# Cndp2, Carnosine dipeptidase 2, isoform A in Drosophila melanogaster [Q8MT58]

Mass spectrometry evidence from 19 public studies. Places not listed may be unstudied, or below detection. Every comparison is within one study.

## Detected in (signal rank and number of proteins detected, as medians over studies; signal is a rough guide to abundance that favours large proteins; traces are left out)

S2R+ cells | no. 100 of 4200 (1 study)
embryo | no. 86 of 1600 (1 study)
prepupa | no. 300 of 6900 (1 study)
larva | no. 270 of 5100 (2 studies, 250 to 290)
S2 cells (Drosophila melanogaster with Cricket paralysis virus) | no. 150 of 1400 (1 study)
midgut | no. 160 of 1400 (3 studies, 150 to 270)
S2 cells | no. 170 of 1400 (1 study)
testis | no. 370 of 5700 (1 study)
whole body | no. 390 of 4300 (2 studies, 370 to 400)
head | no. 470 of 5300 (3 studies, 460 to 850)
flight muscle | no. 310 of 2200 (1 study)
trachea | no. 390 of 700 (1 study)
male accessory gland | no. 900 of 1500 (1 study)

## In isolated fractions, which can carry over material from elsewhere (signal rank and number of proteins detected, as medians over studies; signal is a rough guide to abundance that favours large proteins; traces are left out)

L2-4 cells, cytoplasm | no. 170 of 3300 (1 study)
L2-4 cells, membranes | no. 260 of 3900 (1 study)
brain, mitochondria | no. 260 of 2000 (1 study)
L2-4 cells, soluble nuclear extract | no. 360 of 3800 (1 study)
L2-4 cells, chromatin | no. 400 of 3400 (1 study)

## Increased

dissected guts of adult male Drosophila melanogaster; P. entomophila infection (6 h) vs uninfected: 2.3× (n=5)
dissected guts of adult male Drosophila melanogaster; P. entomophila infection (16 h) vs uninfected: 2.6× (n=5)
dissected guts of adult female Drosophila melanogaster; P. entomophila infection (16 h) vs uninfected: 2.3× (n=5)
indirect flight muscles of adult Drosophila melanogaster; salm knockdown vs wild type: 1.9× (n=2)